# aspS – Aspartate--tRNA ligase in Vibrio cholerae [Q9KSU0]

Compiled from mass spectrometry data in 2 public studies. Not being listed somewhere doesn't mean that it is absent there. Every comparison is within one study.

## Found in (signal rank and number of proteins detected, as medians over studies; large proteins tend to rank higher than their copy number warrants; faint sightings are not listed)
- cultured cells	no. 120 of 2200 (1 study)

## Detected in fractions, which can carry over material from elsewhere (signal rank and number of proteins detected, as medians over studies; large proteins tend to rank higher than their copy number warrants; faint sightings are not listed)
- cultured cells, membranes	no. 330 of 1700 (1 study)

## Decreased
- rpoN knockout vs wild type — Vibrio cholerae cells — 1.4-fold (n=4)
- luxO knockout vs wild type — Vibrio cholerae cells — 1.3-fold (n=4)